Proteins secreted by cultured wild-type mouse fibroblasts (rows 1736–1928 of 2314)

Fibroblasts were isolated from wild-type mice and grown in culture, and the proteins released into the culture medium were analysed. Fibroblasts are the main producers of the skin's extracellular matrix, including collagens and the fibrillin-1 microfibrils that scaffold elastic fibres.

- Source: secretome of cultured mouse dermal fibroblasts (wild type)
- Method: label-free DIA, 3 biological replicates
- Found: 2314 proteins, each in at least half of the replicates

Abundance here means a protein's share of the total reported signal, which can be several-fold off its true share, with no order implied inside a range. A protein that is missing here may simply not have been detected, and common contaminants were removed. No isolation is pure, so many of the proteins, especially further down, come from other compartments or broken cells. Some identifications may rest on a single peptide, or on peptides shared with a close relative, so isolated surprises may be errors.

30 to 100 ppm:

| gene | usual location |
| --- | --- |
| Aamdc | cytoplasm |
| Abhd11 | mitochondrion |
| Adamts4 | secreted and extracellular space |
| Adh1 | cytoplasm |
| Afdn | cell junction and adherens junction |
| Agl |  |
| Ago2/Ago3/Ago1 | cytoplasm and p-body |
| Ahcyl2 | cytoplasm and microsome |
| Aldh1l2 | mitochondrion |
| Aldh9a1 | cytoplasm and cytosol |
| Ap3d1 | cytoplasm and Golgi |
| Arap1 | cytoplasm and Golgi |
| Arpc5l | cytoplasm and cytoskeleton |
| Asxl2 | nucleus |
| Atg5 | cytoplasm and preautophagosomal structure membrane |
| Babam2 | cytoplasm and nucleus |
| Bcat2 | mitochondrion |
| Birc6 | Golgi and endosome |
| Cc2d1b | nucleus |
| Ccdc25 | cell membrane and endomembrane system |
| Ccl8 | secreted |
| Ccnd2 | nucleus and cytoplasm |
| Cd9 | cell membrane and membrane |
| Cdh13 | cell membrane and cytoplasm |
| Cdk1 | nucleus and cytoplasm |
| Cep170 | cytoplasm and cytoskeleton |
| Cep170b | cytoplasm and cytoskeleton |
| Cherp | cytoplasm and perinuclear region |
| Chid1 | secreted and lysosome |
| Cluh | cytoplasm and cytoplasmic granule |
| Clybl | mitochondrion |
| Col8a1 | secreted and extracellular space |
| Commd3 | cytoplasm and nucleus |
| Commd7 | cytoplasmic vesicle |
| Copg2 | cytoplasm and cytosol |
| Cstf2 | nucleus |
| Ctps2 |  |
| Cyb5r3 | endoplasmic reticulum and mitochondrion |
| Cyfip2/Cyfip1 | cytoplasm and nucleus |
| Ddx21 | nucleus and nucleolus |
| Dennd10 | late endosome |
| Dohh |  |
| Dvl2 | cell membrane and cytoplasm |
| Efnb2 | cell membrane and cell junction |
| Eftud2 | nucleus |
| Eif5b | cytoplasm |
| Elmo2 | cytoplasm and cytosol |
| Eml1 | cytoplasm and perinuclear region |
| Eogt | endoplasmic reticulum |
| Esyt2 | cell membrane and endoplasmic reticulum |
| Fam107b |  |
| Fkbp14 | endoplasmic reticulum |
| Ftsj3 | nucleus and nucleolus |
| G6pdx/G6pd2 | cytoplasm and cytosol |
| Gabarap/Gabarapl2/Gabarapl1 | cytoplasmic vesicle and autophagosome membrane |
| Gabarapl2 | cytoplasmic vesicle and autophagosome |
| Gapvd1 | membrane and endosome |
| Gbe1 |  |
| Gga1 | Golgi and endosome membrane |
| Ggct |  |
| Glg1 | cell membrane and Golgi |
| Gmds |  |
| Gmppa | cytoplasm |
| Golgb1 |  |
| Gpc6 | cell membrane and secreted |
| Hddc2 |  |
| Hmgb1 | nucleus and cytoplasm |
| Hmgn5 | nucleus |
| Hmox2 | microsome membrane and endoplasmic reticulum |
| Hsd17b10 | mitochondrion |
| Htra4/Htra2 | secreted |
| Iars2 | mitochondrion |
| Idh3b |  |
| Ids | lysosome |
| Ifi211 | nucleus |
| Il1rap | cell membrane and secreted |
| Irgq | lysosome and cytoplasmic vesicle |
| Klc1 | cell projection and growth cone |
| Kyat3 |  |
| Lims1 | cell junction and focal adhesion |
| Lrpap1 | rough endoplasmic reticulum lumen and endoplasmic reticulum |
| Ltbp3 | secreted and extracellular space |
| Mbtps1 | endoplasmic reticulum and Golgi |
| Metap2 | cytoplasm |
| Mt1 |  |
| Mtdh | endoplasmic reticulum and nucleus |
| Mvd | cytoplasm |
| Naa10/Naa11 | cytoplasm and nucleus |
| Naa30 | cytoplasm and nucleus |
| Nagk |  |
| Ncstn | membrane and cytoplasmic vesicle membrane |
| Nhlrc2 | cytoplasm and cytosol |
| Nle1 | nucleus and nucleolus |
| Nras | cell membrane and Golgi |
| Nrdc | mitochondrion and cell projection |
| Nup214 | nucleus and nuclear pore complex |
| Nxt2/Nxt1 | nucleus and cytoplasm |
| Olfm1 | secreted and synapse |
| Pabpn1 | cytoplasm and nucleus |
| Pacsin2 | cytoplasm and cytoskeleton |
| Paip1 | cytoplasm |
| Pam | cytoplasmic vesicle and secretory vesicle membrane |
| Papss2 |  |
| Pawr | cytoplasm and nucleus |
| Pcyox1l | secreted |
| Pdgfc | cytoplasm and cytosol |
| Pgpep1 | cytoplasm |
| Phyhd1 |  |
| Pir | nucleus and cytoplasm |
| Pla2g1b | secreted |
| Plcd1 |  |
| Plrg1 | nucleus |
| Podn | secreted and extracellular space |
| Ppbp |  |
| Ppp4r1 |  |
| Ppp6c | mitochondrion and cytoplasm |
| Prkar2b | cytoplasm and cell membrane |
| Prmt5 | cytoplasm and nucleus |
| Prpsap1/Prpsap2 |  |
| Prune1 | cytoplasm and nucleus |
| Ptgr2 | cytoplasm |
| Ptk2 | cell junction and focal adhesion |
| Ptrhd1 |  |
| Pwp1 | nucleus and nucleolus |
| Rab5a | cell membrane and early endosome membrane |
| Rabggtb |  |
| Rai14 | cytoplasm and cytoskeleton |
| Raly | nucleus |
| Rap1a/Rap1b | cell membrane and cell junction |
| Rnmt | nucleus |
| Rpl10/Rpl10l | cytoplasm |
| Rpl15 | cytoplasm |
| Rpl21 | cytoplasm and cytosol |
| Rpl23a | cytoplasm and nucleus |
| Rpl37a | cytoplasm |
| Rpl8 | cytoplasm |
| Rps8 | cytoplasm and membrane |
| Rrm2 | cytoplasm and nucleus |
| RtcA | nucleus and nucleoplasm |
| Rtn3 | endoplasmic reticulum and Golgi |
| Scfd1 | cytoplasm and endoplasmic reticulum |
| Scrn2 |  |
| Scyl1 | cytoplasm and cytoskeleton |
| Sdf2 | secreted |
| Sec24a | cytoplasmic vesicle and copii-coated vesicle membrane |
| Sema3a | secreted |
| Serpinb1a | secreted and cytoplasm |
| Sf3b5 | nucleus |
| Skic3 | cytoplasm and nucleus |
| Smpd1 | lysosome and lipid droplet |
| Snrpd2 | cytoplasm and cytosol |
| Snrpe | cytoplasm and cytosol |
| Snrpg | cytoplasm and cytosol |
| Snu13 | nucleus and nucleolus |
| Snx4 | early endosome and early endosome membrane |
| Snx7 | early endosome membrane |
| Sod3 | secreted and extracellular space |
| Sorbs1 | cell junction and adherens junction |
| Spryd4 |  |
| Srrm2 | nucleus |
| Ssc5d | secreted and cytoplasm |
| Ssrp1 | nucleus and chromosome |
| Stam2 | cytoplasm and early endosome membrane |
| Stambp | nucleus and membrane |
| Stx8 | membrane |
| Tbcd | cell junction and tight junction |
| Tgfb1 | secreted and extracellular space |
| Thbd | membrane |
| Tial1/Tia1 | nucleus and cytoplasm |
| Tnpo2 | cytoplasm and nucleus |
| Tppp3 | cytoplasm and cytoskeleton |
| Trap1 | mitochondrion |
| Ubap2 | nucleus and chromosome |
| Ube2v1 | nucleus |
| Ubqln1 | nucleus and cytoplasm |
| Ubr2 | nucleus and chromosome |
| Umps |  |
| Unc5b | cell membrane and membrane raft |
| Urod | cytoplasm and cytosol |
| Utrn |  |
| Vti1b | early endosome membrane and late endosome membrane |
| Washc1 | early endosome membrane and recycling endosome membrane |
| Washc3 | early endosome |
| Wdr12 | nucleus and nucleolus |
| Wipf1 | cytoplasmic vesicle and cytoplasm |
| Xpo4 | cytoplasm and nucleus |
| Yme1l1 | mitochondrion |
| Ythdf3/Ythdf1 | cytoplasm and cytosol |
| Zfand6 | cytoplasm |
| Zfpl1 | Golgi |

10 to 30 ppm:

| gene | usual location |
| --- | --- |
| Dis3 | cytoplasm and nucleus |
| Myl10 |  |
| Nucks1 | nucleus and chromosome |